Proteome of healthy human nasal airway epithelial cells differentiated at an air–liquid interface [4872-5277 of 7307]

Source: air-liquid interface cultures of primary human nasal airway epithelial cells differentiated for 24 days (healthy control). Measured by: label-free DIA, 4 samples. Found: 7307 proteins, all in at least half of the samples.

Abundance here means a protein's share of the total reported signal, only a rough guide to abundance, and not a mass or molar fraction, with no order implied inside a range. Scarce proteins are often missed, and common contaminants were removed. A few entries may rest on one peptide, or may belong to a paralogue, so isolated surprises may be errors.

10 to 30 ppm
Lactosylceramide 4-alpha-galactosyltransferase (A4GALT) [Q9NPC4]
Glucosylceramide transporter ABCA12 (ABCA12) [Q86UK0]
Adenylosuccinate synthetase isozyme 1 (ADSS1) [Q8N142]
ATPase family gene 2 protein homolog A (AFG2A) [Q8NB90]
Aftiphilin (AFTPH) [Q6ULP2]
Protein argonaute-3 (AGO3) [Q9H9G7]
Ferroptosis suppressor protein 1 (AIFM2) [Q9BRQ8]
Adenylate kinase isoenzyme 6 (AK6) [Q9Y3D8]
RAC-alpha serine/threonine-protein kinase (AKT1) [P31749]
Mitochondrial 10-formyltetrahydrofolate dehydrogenase (ALDH1L2) [Q3SY69]
RNA demethylase ALKBH5 (ALKBH5) [Q6P6C2]
Alkaline phosphatase, tissue-nonspecific isozyme (ALPL) [P05186]
N-acetylglucosamine-6-phosphate deacetylase (AMDHD2) [Q9Y303]
Anaphase-promoting complex subunit 7 (ANAPC7) [Q9UJX3]
Ankyrin repeat and MYND domain-containing protein 2 (ANKMY2) [Q8IV38]
Ankyrin repeat domain-containing protein 22 (ANKRD22) [Q5VYY1]
Serine/threonine-protein phosphatase 6 regulatory ankyrin repeat subunit A (ANKRD28) [O15084]
Ankyrin repeat domain-containing protein 65 (ANKRD65) [E5RJM6]
AP-3 complex subunit sigma-2 (AP3S2) [P59780]
RNA helicase aquarius (AQR) [O60306]
Armadillo repeat-containing protein 8 (ARMC8) [Q8IUR7]
Armadillo-like helical domain-containing protein 3 (ARMH3) [Q5T2E6]
Activating signal cointegrator 1 complex subunit 1 (ASCC1) [Q8N9N2]
Activating transcription factor 7-interacting protein 1 (ATF7IP) [Q6VMQ6]
Autophagy-related protein 2 homolog B (ATG2B) [Q96BY7]
Ataxin-7-like protein 3 (ATXN7L3) [Q14CW9]
Late secretory pathway protein AVL9 homolog (AVL9) [Q8NBF6]
Galactosylgalactosylxylosylprotein 3-beta-glucuronosyltransferase 3 (B3GAT3) [O94766]
BBSome complex member BBS7 (BBS7) [Q8IWZ6]
B-cell CLL/lymphoma 7 protein family member C (BCL7C) [Q8WUZ0]
B-cell CLL/lymphoma 9-like protein (BCL9L) [Q86UU0]
BRCA1-associated protein (BRAP) [Q7Z569]
TATA-binding protein-associated factor 172 (BTAF1) [O14981]
18S rRNA (guanine-N(7))-methyltransferase (BUD23) [O43709]
Uncharacterized protein C11orf97 (C11orf97) [A0A1B0GVM6]
UPF0688 protein C1orf174 (C1orf174) [Q8IYL3]
Type III endosome membrane protein TEMP (C1orf210) [Q8IVY1]
Uncharacterized protein C21orf58 (C21orf58) [P58505]
Caspase recruitment domain-containing protein 19 (CARD19) [Q96LW7]
Protein CASC3 (CASC3) [O15234]
Caspase-6 (CASP6) [P55212]
E3 ubiquitin-protein ligase Hakai (CBLL1) [Q75N03]
Putative coiled-coil domain-containing protein 144 N-terminal-like (CCDC144NL) [Q6NUI1]
Coiled-coil domain-containing protein 78 (CCDC78) [A2IDD5]
Platelet glycoprotein 4 (CD36) [P16671]
Cell division cycle protein 27 homolog (CDC27) [P30260]
Pre-mRNA-processing factor 17 (CDC40) [O60508]
Cyclin-dependent kinase 4 (CDK4) [P11802]
Cyclin-dependent kinase 6 (CDK6) [Q00534]
Cyclin-dependent kinase inhibitor 1B (CDKN1B) [P46527]
Cyclin-dependent kinase inhibitor 2A (CDKN2A) [P42771]
CDKN2AIP N-terminal-like protein (CDKN2AIPNL) [Q96HQ2]
Cell adhesion molecule CEACAM6 (CEACAM6) [P40199]
Centrosomal protein of 290 kDa (CEP290) [O15078]
Cilia- and flagella-associated protein 119 (CFAP119) [A1A4V9]
Cilia- and flagella- associated protein 210 (CFAP210) [Q0VFZ6]
Cilia- and flagella-associated protein 251 (CFAP251) [Q8TBY9]
Cilia- and flagella-associated protein 300 (CFAP300) [Q9BRQ4]
Cilia- and flagella-associated protein 44 (CFAP44) [Q96MT7]
Cilia- and flagella-associated protein 53 (CFAP53) [Q96M91]
Cilia- and flagella-associated protein 99 (CFAP99) [D6REC4]
Chromodomain-helicase-DNA-binding protein 1-like (CHD1L) [Q86WJ1]
Carbohydrate sulfotransferase 4 (CHST4) [Q8NCG5]
Cytosolic iron-sulfur assembly component 2B (CIAO2B) [Q9Y3D0]
Corepressor interacting with RBPJ 1 (CIR1) [Q86X95]
Cyclin-dependent kinases regulatory subunit 1 (CKS1B) [P61024]
Calcium-activated chloride channel regulator 2 (CLCA2) [Q9UQC9]
Dual specificity protein kinase CLK2 (CLK2) [P49760]
Calsyntenin-1 (CLSTN1) [O94985]
Citramalyl-CoA lyase, mitochondrial (CLYBL) [Q8N0X4]
CCHC-type zinc finger nucleic acid binding protein (CNBP) [P62633]
Connector enhancer of kinase suppressor of ras 1 (CNKSR1) [Q969H4]
CCR4-NOT transcription complex subunit 9 (CNOT9) [Q92600]
Collagen alpha-1(VII) chain (COL7A1) [Q02388]
Coronin-1A (CORO1A) [P31146]
Carboxypeptidase Q (CPQ) [Q9Y646]
Cleavage and polyadenylation specificity factor subunit 4 (CPSF4) [O95639]
Casein kinase I isoform epsilon (CSNK1E) [P49674]
Casein kinase I isoform gamma-3 (CSNK1G3) [Q9Y6M4]
Cysteine and glycine-rich protein 2 (CSRP2) [Q16527]
Uncharacterized protein CXorf38 (CXorf38) [Q8TB03]
Transmembrane ascorbate-dependent reductase CYB561 (CYB561) [P49447]
Cytoplasmic FMR1-interacting protein 2 (CYFIP2) [Q96F07]
Cytochrome P450 2J2 (CYP2J2) [P51589]
Disabled homolog 2-interacting protein (DAB2IP) [Q5VWQ8]
Deoxycytidylate deaminase (DCTD) [P32321]
ATP-dependent RNA helicase DDX19B (DDX19B) [Q9UMR2]
DENN domain-containing protein 2B (DENND2B) [P78524]
Putative pre-mRNA-splicing factor ATP-dependent RNA helicase DHX32 (DHX32) [Q7L7V1]
DmX-like protein 2 (DMXL2) [Q8TDJ6]
DnaJ homolog subfamily B member 4 (DNAJB4) [Q9UDY4]
DnaJ homolog subfamily C member 17 (DNAJC17) [Q9NVM6]
UDP-N-acetylglucosamine--dolichyl-phosphate N-acetylglucosaminephosphotransferase (DPAGT1) [Q9H3H5]
Protein C-mannosyl-transferase DPY19L1 (DPY19L1) [Q2PZI1]
Dynein regulatory complex subunit 3 (DRC3) [Q9H069]
Dual specificity protein phosphatase 12 (DUSP12) [Q9UNI6]
Segment polarity protein dishevelled homolog DVL-1 (DVL1) [O14640]
E2F-associated phosphoprotein (EAPP) [Q56P03]
Enoyl-CoA hydratase domain-containing protein 3, mitochondrial (ECHDC3) [Q96DC8]
Ectodysplasin-A receptor-associated adapter protein (EDARADD) [Q8WWZ3]
Protein EFR3 homolog A (EFR3A) [Q14156]
EH domain-binding protein 1 (EHBP1) [Q8NDI1]
Probable RNA-binding protein EIF1AD (EIF1AD) [Q8N9N8]
ER membrane protein complex subunit 3 (EMC3) [Q9P0I2]
Epsin-2 (EPN2) [O95208]
Epsin-3 (EPN3) [Q9H201]
Espin (ESPN) [B1AK53]
Fatty-acid amide hydrolase 1 (FAAH) [O00519]
Constitutive coactivator of PPAR-gamma-like protein 2 (FAM120C) [Q9NX05]
Protein FAM177A1 (FAM177A1) [Q8N128]
Protein FAM81B (FAM81B) [Q96LP2]
Phenylalanine--tRNA ligase, mitochondrial (FARS2) [O95363]
Tumor necrosis factor receptor superfamily member 6 (FAS) [P25445]
F-box only protein 22 (FBXO22) [Q8NEZ5]
F-box only protein 7 (FBXO7) [Q9Y3I1]
FYVE, RhoGEF and PH domain-containing protein 3 (FGD3) [Q5JSP0]
FHF complex subunit HOOK-interacting protein 1A (FHIP1A) [Q05DH4]
Filamin-C (FLNC) [Q14315]
Protein FMC1 homolog (FMC1) [Q96HJ9]
Focadhesin (FOCAD) [Q5VW36]
FSD1-like protein (FSD1L) [Q9BXM9]
Ferritin light chain (FTL) [P02792]
GA-binding protein alpha chain (GABPA) [Q06546]
Galactose-1-phosphate uridylyltransferase (GALT) [P07902]
Guanylate-binding protein 4 (GBP4) [Q96PP9]
GRIP and coiled-coil domain-containing protein 1 (GCC1) [Q96CN9]
Beta-1,3-galactosyl-O-glycosyl-glycoprotein beta-1,6-N-acetylglucosaminyltransferase 3 (GCNT3) [O95395]
GDP-D-glucose phosphorylase 1 (GDPGP1) [Q6ZNW5]
Glucosamine 6-phosphate N-acetyltransferase (GNPNAT1) [Q96EK6]
GPALPP motifs-containing protein 1 (GPALPP1) [Q8IXQ4]
Golgi pH regulator A (GPR89A/GPR89B) [B7ZAQ6]
Growth hormone-regulated TBC protein 1 (GRTP1) [Q5TC63]
Glycogen synthase kinase-3 alpha (GSK3A) [P49840]
5-taurinomethyluridine-[tRNA] synthase subunit GTPB3, mitochondrial (GTPBP3) [Q969Y2]
GTP-binding protein 8 (GTPBP8) [Q8N3Z3]
PTB domain-containing engulfment adapter protein 1 (GULP1) [Q9UBP9]
Very-long-chain (3R)-3-hydroxyacyl-CoA dehydratase 4 (HACD4) [Q5VWC8]
HEAT repeat-containing protein 3 (HEATR3) [Q7Z4Q2]
HLA class I histocompatibility antigen, alpha chain F (HLA-F) [P30511]
17-beta-hydroxysteroid dehydrogenase type 2 (HSD17B2) [P37059]
Heat shock protein HSP 90-alpha A2 (HSP90AA2P) [Q14568]
Voltage-gated hydrogen channel 1 (HVCN1) [Q96D96]
Hydrocephalus-inducing protein homolog (HYDIN) [Q4G0P3]
Huntingtin-interacting protein K (HYPK) [Q9NX55]
Antiviral innate immune response effector IFIT1 (IFIT1) [P09914]
Intraflagellar transport protein 25 homolog (IFT25) [Q9Y547]
Inhibitor of nuclear factor kappa-B kinase-interacting protein (IKBIP) [Q70UQ0]
Inhibitor of nuclear factor kappa-B kinase subunit beta (IKBKB) [O14920]
Innate immunity activator protein (INAVA) [Q3KP66]
Integrator complex subunit 8 (INTS8) [Q75QN2]
Importin-13 (IPO13) [O94829]
Interferon regulatory factor 2 (IRF2) [P14316]
Iron-sulfur cluster assembly 1 homolog, mitochondrial (ISCA1) [Q9BUE6]
Inositol-trisphosphate 3-kinase C (ITPKC) [Q96DU7]
Tyrosine-protein kinase JAK1 (JAK1) [P23458]
Jhy protein homolog (JHY) [Q6NUN7]
Transcription factor JunB (JUNB) [P17275]
Katanin-interacting protein (KATNIP) [O60303]
Lysine-specific demethylase 2A (KDM2A) [Q9Y2K7]
Dyslexia-associated protein KIAA0319-like protein (KIAA0319L) [Q8IZA0]
Kinesin-like protein KIF13A (KIF13A) [Q9H1H9]
Kinesin-like protein KIF21B (KIF21B) [O75037]
Kinesin-like protein KIF27 (KIF27) [Q86VH2]
Kallikrein-10 (KLK10) [O43240]
Importin subunit alpha-3 (KPNA4) [O00629]
Laminin subunit beta-1 (LAMB1) [P07942]
Ragulator complex protein LAMTOR3 (LAMTOR3) [Q9UHA4]
Probable D-lactate dehydrogenase, mitochondrial (LDHD) [Q86WU2]
Low-density lipoprotein receptor class A domain-containing protein 1 (LDLRAD1) [Q5T700]
LIM and calponin homology domains-containing protein 1 (LIMCH1) [Q9UPQ0]
LIM and cysteine-rich domains protein 1 (LMCD1) [Q9NZU5]
Serine/threonine-protein kinase LMTK2 (LMTK2) [Q8IWU2]
Acyl-CoA:lysophosphatidylglycerol acyltransferase 1 (LPGAT1) [Q92604]
Low-density lipoprotein receptor-related protein 10 (LRP10) [Q7Z4F1]
Volume-regulated anion channel subunit LRRC8A (LRRC8A) [Q8IWT6]
E3 ubiquitin-protein ligase LRSAM1 (LRSAM1) [Q6UWE0]
Protein LSM14 homolog B (LSM14B) [Q9BX40]
E3 ubiquitin-protein ligase listerin (LTN1) [O94822]
LYR motif-containing protein 4 (LYRM4) [Q9HD34]
Macoilin (MACO1) [Q8N5G2]
Microtubule-associated protein 1B (MAP1B) [P46821]
Microtubule-associated protein 1 light chain 3 beta 2 (MAP1LC3B2/MAP1LC3B) [A6NCE7]
MAP7 domain-containing protein 3 (MAP7D3) [Q8IWC1]
Serine/threonine-protein kinase MARK1 (MARK1) [Q9P0L2]
Myc-associated zinc finger protein (MAZ) [P56270]
Membrane-bound glycerophospholipid O-acyltransferase 2 (MBOAT2) [Q6ZWT7]
Cell surface glycoprotein MUC18 (MCAM) [P43121]
Nuclear protein MDM1 (MDM1) [Q8TC05]
Mediator of RNA polymerase II transcription subunit 14 (MED14) [O60244]
Mediator of RNA polymerase II transcription subunit 22 (MED22) [Q15528]
Mediator of RNA polymerase II transcription subunit 30 (MED30) [Q96HR3]
RNA N(6)-adenosine-methyltransferase METTL16 (METTL16) [Q86W50]
Alpha-1,3-mannosyl-glycoprotein 2-beta-N-acetylglucosaminyltransferase (MGAT1) [P26572]
E3 ubiquitin-protein ligase MIB1 (MIB1) [Q86YT6]
E3 ubiquitin-protein ligase Midline-1 (MID1) [O15344]
Mid1-interacting protein 1 (MID1IP1) [Q9NPA3]
Ubiquitin carboxyl-terminal hydrolase MINDY-1 (MINDY1) [Q8N5J2]
Probable ubiquitin carboxyl-terminal hydrolase MINDY-4 (MINDY4) [Q4G0A6]
Multiple inositol polyphosphate phosphatase 1 (MINPP1) [Q9UNW1]
Matrix metalloproteinase-9 (MMP9) [P14780]
Meiosis-specific nuclear structural protein 1 (MNS1) [Q8NEH6]
MOB-like protein phocein (MOB4) [Q9Y3A3]
MORC family CW-type zinc finger protein 3 (MORC3) [Q14149]
M-phase-specific PLK1-interacting protein (MPLKIP) [Q8TAP9]
Large ribosomal subunit protein mL42 (MRPL42) [Q9Y6G3]
Small ribosomal subunit protein bS18m (MRPS18C) [Q9Y3D5]
Methionine-R-sulfoxide reductase B2, mitochondrial (MSRB2) [Q9Y3D2]
Protein misato homolog 1 (MSTO1) [Q9BUK6]
NADH-ubiquinone oxidoreductase chain 1 (MT-ND1) [P03886]
NADH-ubiquinone oxidoreductase chain 5 (MT-ND5) [P03915]
Mitochondrial amidoxime reducing component 2 (MTARC2) [Q969Z3]
Methenyltetrahydrofolate synthase domain-containing protein (MTHFSD) [Q2M296]
Microtubule-associated tumor suppressor 1 (MTUS1) [Q9ULD2]
Matrix-remodeling-associated protein 7 (MXRA7) [P84157]
MYCBP-associated protein (MYCBPAP) [Q8TBZ2]
Myosin-IIIb (MYO3B) [Q8WXR4]
Unconventional myosin-Va (MYO5A) [Q9Y4I1]
Unconventional myosin-IXb (MYO9B) [Q13459]
Alpha-N-acetylglucosaminidase (NAGLU) [P54802]
Neurobeachin-like protein 1 (NBEAL1) [Q6ZS30]
Nucleoporin NDC1 (NDC1) [Q9BTX1]
H/ACA ribonucleoprotein complex subunit 2 (NHP2) [Q9NX24]
60S ribosome subunit biogenesis protein NIP7 homolog (NIP7) [Q9Y221]
Nischarin (NISCH) [Q9Y2I1]
Nucleolar protein 6 (NOL6) [Q9H6R4]
Nucleolar protein 16 (NOP16) [Q9Y3C1]
Nitric oxide synthase-interacting protein (NOSIP) [Q9Y314]
Ribosyldihydronicotinamide dehydrogenase [quinone] (NQO2) [P16083]
Nuclear receptor subfamily 2 group F member 6 (NR2F6) [P10588]
Ribosome biogenesis protein NSA2 homolog (NSA2) [O95478]
5'-nucleotidase (NT5E) [P21589]
Nucleoporin Nup43 (NUP43) [Q8NFH3]
Nuclear RNA export factor 1 (NXF1) [Q9UBU9]
2'-5'-oligoadenylate synthase 1 (OAS1) [P00973]
tRNA N6-adenosine threonylcarbamoyltransferase, mitochondrial (OSGEPL1) [Q9H4B0]
Esterase OVCA2 (OVCA2) [Q8WZ82]
Oxidation resistance protein 1 (OXR1) [Q8N573]
Prolyl 3-hydroxylase 1 (P3H1) [Q32P28]
Polyadenylate-binding protein-interacting protein 2 (PAIP2) [Q9BPZ3]
p21-activated protein kinase-interacting protein 1 (PAK1IP1) [Q9NWT1]
Protein PALS1 (PALS1) [Q8N3R9]
Partitioning defective 6 homolog gamma (PARD6G) [Q9BYG4]
Pre-B-cell leukemia transcription factor 1 (PBX1) [P40424]
Pre-B-cell leukemia transcription factor 2 (PBX2) [P40425]
All trans-polyprenyl-diphosphate synthase PDSS2 (PDSS2) [Q86YH6]
PDZ domain-containing protein 8 (PDZD8) [Q8NEN9]
Peroxisomal trans-2-enoyl-CoA reductase (PECR) [Q9BY49]
Peroxisome biogenesis factor 10 (PEX10) [O60683]
Peroxisome assembly protein 12 (PEX12) [O00623]
PH-interacting protein (PHIP) [Q8WWQ0]
Pleckstrin homology-like domain family B member 3 (PHLDB3) [Q6NSJ2]
Phosphatidylinositol 4-phosphate 3-kinase C2 domain-containing subunit alpha (PIK3C2A) [O00443]
Phosphoinositide-3-kinase-interacting protein 1 (PIK3IP1) [Q96FE7]
Phosphoinositide 3-kinase regulatory subunit 4 (PIK3R4) [Q99570]
cAMP-dependent protein kinase inhibitor gamma (PKIG) [Q9Y2B9]
1-phosphatidylinositol 4,5-bisphosphate phosphodiesterase eta-2 (PLCH2) [O75038]
Procollagen-lysine,2-oxoglutarate 5-dioxygenase 1 (PLOD1) [Q02809]
DNA polymerase subunit gamma-1 (POLG) [P54098]
DNA-directed RNA polymerase II subunit RPB9 (POLR2I) [P36954]
DNA-directed RNA polymerase III subunit RPC3 (POLR3C) [Q9BUI4]
DNA-directed RNA polymerase III subunit RPC6 (POLR3F) [Q9H1D9]
Protein O-linked-mannose beta-1,4-N-acetylglucosaminyltransferase 2 (POMGNT2) [Q8NAT1]
Amidophosphoribosyltransferase (PPAT) [Q06203]
Protein phosphatase 1L (PPM1L) [Q5SGD2]
Proline-rich protein 12 (PRR12) [Q9ULL5]
Brain-specific serine protease 4 (PRSS22) [Q9GZN4]
PH and SEC7 domain-containing protein 3 (PSD3) [Q9NYI0]
Proteasome assembly chaperone 1 (PSMG1) [O95456]
Phosphatidylserine synthase 1 (PTDSS1) [P48651]
Parathymosin (PTMS) [P20962]
Pygopus homolog 2 (PYGO2) [Q9BRQ0]
Ras-related protein Rab-34 (RAB34) [Q9BZG1]
Ras-related protein Rab-6D (RAB6D/RAB6C) [Q53S08]
Geranylgeranyl transferase type-2 subunit beta (RABGGTB) [P53611]
Guanine nucleotide exchange factor MSS4 (RABIF) [P47224]
RalA-binding protein 1 (RALBP1) [Q15311]
Dexamethasone-induced Ras-related protein 1 (RASD1) [Q9Y272]
RB1-inducible coiled-coil protein 1 (RB1CC1) [Q8TDY2]
Putative ribosome-binding factor A, mitochondrial (RBFA) [Q8N0V3]
REST corepressor 3 (RCOR3) [Q9P2K3]
RalBP1-associated Eps domain-containing protein 2 (REPS2) [Q8NFH8]
Replication factor C subunit 2 (RFC2) [P35250]
Replication factor C subunit 3 (RFC3) [P40938]
Replication factor C subunit 5 (RFC5) [P40937]
Ral guanine nucleotide dissociation stimulator-like 2 (RGL2) [O15211]
RanBP2-like and GRIP domain-containing protein 4 (RGPD4) [Q7Z3J3]
Inactive rhomboid protein 2 (RHBDF2) [Q6PJF5]
Receptor-interacting serine/threonine-protein kinase 3 (RIPK3) [Q9Y572]
Protein fantom (RPGRIP1L) [Q68CZ1]
Regulation of nuclear pre-mRNA domain-containing protein 1A (RPRD1A) [Q96P16]
Ribosomal RNA processing protein 1 homolog A (RRP1) [P56182]
RWD domain-containing protein 1 (RWDD1) [Q9H446]
Retinoic acid receptor RXR-beta (RXRB) [P28702]
Stearoyl-CoA desaturase 5 (SCD5) [Q86SK9]
Sec1 family domain-containing protein 2 (SCFD2) [Q8WU76]
Secernin-3 (SCRN3) [Q0VDG4]
Septin-6 (SEPTIN6) [Q14141]
Histone-lysine N-methyltransferase SETDB1 (SETDB1) [Q15047]
Small G protein signaling modulator 3 (SGSM3) [Q96HU1]
SH3 domain-containing kinase-binding protein 1 (SH3KBP1) [Q96B97]
Protein Shroom2 (SHROOM2) [Q13796]
Serine/threonine-protein kinase SIK2 (SIK2) [Q9H0K1]
Suppressor of IKBKE 1 (SIKE1) [Q9BRV8]
Homeobox protein SIX1 (SIX1) [Q15475]
Mitochondrial adenyl nucleotide antiporter SLC25A23 (SLC25A23) [Q9BV35]
Long-chain fatty acid transport protein 3 (SLC27A3) [Q5K4L6]
Acetyl-coenzyme A transporter 1 (SLC33A1) [O00400]
UDP-galactose translocator (SLC35A2) [P78381]
Neutral amino acid transporter 9 (SLC38A9) [Q8NBW4]
Large neutral amino acids transporter small subunit 4 (SLC43A2) [Q8N370]
Electrogenic sodium bicarbonate cotransporter 1 (SLC4A4) [Q9Y6R1]
Small integral membrane protein 14 (SMIM14) [Q96QK8]
Small integral membrane protein 22 (SMIM22) [K7EJ46]
Sorting nexin-9 (SNX9) [Q9Y5X1]
Son of sevenless homolog 1 (SOS1) [Q07889]
Sperm flagellar protein 1 (SPEF1) [Q9Y4P9]
Kunitz-type protease inhibitor 2 (SPINT2) [O43291]
SPRY domain-containing protein 7 (SPRYD7) [Q5W111]
Steroid receptor RNA activator 1 (SRA1) [Q9HD15]
SLIT-ROBO Rho GTPase-activating protein 1 (SRGAP1) [Q7Z6B7]
SLIT-ROBO Rho GTPase-activating protein 2 (SRGAP2) [O75044]
Sulfiredoxin-1 (SRXN1) [Q9BYN0]
Stathmin domain-containing protein 1 (STMND1) [H3BQB6]
Syntaxin-10 (STX10) [O60499]
SURP and G-patch domain-containing protein 1 (SUGP1) [Q8IWZ8]
Formylglycine-generating enzyme (SUMF1) [Q8NBK3]
Supervillin (SVIL) [O95425]
Protein SYS1 homolog (SYS1) [Q8N2H4]
Synaptotagmin-like protein 5 (SYTL5) [Q8TDW5]
Transcription initiation factor TFIID subunit 10 (TAF10) [Q12962]
Phosphatidate cytidylyltransferase, mitochondrial (TAMM41) [Q96BW9]
Transmembrane anterior posterior transformation protein 1 homolog (TAPT1) [Q6NXT6]
tRNA (guanosine(18)-2'-O)-methyltransferase TARBP1 (TARBP1) [Q13395]
Protein TASOR (TASOR) [Q9UK61]
TBC1 domain family member 20 (TBC1D20) [Q96BZ9]
TBC1 domain family member 22B (TBC1D22B) [Q9NU19]
TBC1 domain family member 23 (TBC1D23) [Q9NUY8]
Transcription elongation factor A protein 3 (TCEA3) [O75764]
Transcription elongation factor, mitochondrial (TEFM) [Q96QE5]
Alpha-globin transcription factor CP2 (TFCP2) [Q12800]
Transcription factor E3 (TFE3) [P19532]
tRNA (32-2'-O)-methyltransferase regulator THADA (THADA) [Q6YHU6]
THO complex subunit 5 (THOC5) [Q13769]
Toll-like receptor 2 (TLR2) [O60603]
Transmembrane 4 L6 family member 1 (TM4SF1) [P30408]
Transmembrane 7 superfamily member 3 (TM7SF3) [Q9NS93]
Bax inhibitor 1 (TMBIM6) [P55061]
Transmembrane protein 120A (TMEM120A) [Q9BXJ8]
Transmembrane protein 161A (TMEM161A) [Q9NX61]
Transmembrane protein 185B (TMEM185B) [Q9H7F4]
Membralin (TMEM259) [Q4ZIN3]
Proton-transporting V-type ATPase complex assembly regulator TMEM9 (TMEM9) [Q9P0T7]
Sigma intracellular receptor 2 (TMEM97) [Q5BJF2]
Transportin-3 (TNPO3) [Q9Y5L0]
Two pore channel protein 1 (TPCN1) [Q9ULQ1]
TNF receptor-associated factor 2 (TRAF2) [Q12933]
Trafficking protein particle complex subunit 11 (TRAPPC11) [Q7Z392]
Trafficking protein particle complex subunit 2-like protein (TRAPPC2L) [Q9UL33]
Transcription intermediary factor 1-alpha (TRIM24) [O15164]
Tripartite motif-containing protein 26 (TRIM26) [Q12899]
Tripartite motif-containing protein 3 (TRIM3) [O75382]
E3 ubiquitin-protein ligase TRIM33 (TRIM33) [Q9UPN9]
tRNA (adenine(58)-N(1))-methyltransferase non-catalytic subunit TRM6 (TRMT6) [Q9UJA5]
Hamartin (TSC1) [Q92574]
Tetratricopeptide repeat protein 4 (TTC4) [O95801]
Protein tweety homolog 3 (TTYH3) [Q9C0H2]
Gamma-tubulin complex component 3 (TUBGCP3) [Q96CW5]
Tubby-related protein 3 (TULP3) [O75386]
Ubiquitin-conjugating enzyme E2 A (UBE2A) [P49459]
Ubiquitin-conjugating enzyme E2 E2 (UBE2E2) [Q96LR5]
Ubiquitin-like protein 3 (UBL3) [O95164]
E3 ubiquitin-protein ligase UBR1 (UBR1) [Q8IWV7]
Serine/threonine-protein kinase ULK3 (ULK3) [Q6PHR2]
Ubiquinol-cytochrome c reductase complex assembly factor 4 (UQCC4) [Q4G0I0]
Uroporphyrinogen decarboxylase (UROD) [P06132]
Vesicle transport protein USE1 (USE1) [Q9NZ43]
Ubiquitin carboxyl-terminal hydrolase 28 (USP28) [Q96RU2]
Ubiquitin carboxyl-terminal hydrolase 3 (USP3) [Q9Y6I4]
Something about silencing protein 10 (UTP3) [Q9NQZ2]
Protein VCF1 (VCF1) [Q969W3]
Intermembrane lipid transfer protein VPS13D (VPS13D) [Q5THJ4]
VPS35 endosomal protein-sorting factor-like (VPS35L) [Q7Z3J2]
Vam6/Vps39-like protein (VPS39) [Q96JC1]
WD repeat and FYVE domain-containing protein 3 (WDFY3) [Q8IZQ1]
tRNA (34-2'-O)-methyltransferase regulator WDR6 (WDR6) [Q9NNW5]
WD repeat-containing protein 7 (WDR7) [Q9Y4E6]
WD repeat-containing protein 81 (WDR81) [Q562E7]
WD repeat-containing protein 91 (WDR91) [A4D1P6]
WD repeat-containing protein 93 (WDR93) [Q6P2C0]
Serine/threonine-protein kinase WNK2 (WNK2) [Q9Y3S1]
WW domain-containing oxidoreductase (WWOX) [Q9NZC7]
NEDD4-like E3 ubiquitin-protein ligase WWP2 (WWP2) [O00308]
Solute carrier family 53 member 1 (XPR1) [Q9UBH6]
DNA repair protein XRCC4 (XRCC4) [Q13426]
YEATS domain-containing protein 4 (YEATS4) [O95619]
Zinc finger B-box domain-containing protein 1 (ZBBX) [A8MT70]
Zinc finger and BTB domain-containing protein 21 (ZBTB21) [Q9ULJ3]
Zinc finger and BTB domain-containing protein 7A (ZBTB7A) [O95365]
Zinc finger and BTB domain-containing protein 7B (ZBTB7B) [O15156]
Zinc finger CCCH-type antiviral protein 1-like (ZC3HAV1L) [Q96H79]
MYND-type zinc finger-containing chromatin reader ZMYND8 (ZMYND8) [Q9ULU4]
Zinc finger protein 148 (ZNF148) [Q9UQR1]
Zinc finger protein 316 (ZNF316) [A6NFI3]
Zinc finger protein 385A (ZNF385A) [Q96PM9]
Zinc finger protein 8 (ZNF8) [P17098]
Zinc finger ZZ-type and EF-hand domain-containing protein 1 (ZZEF1) [O43149]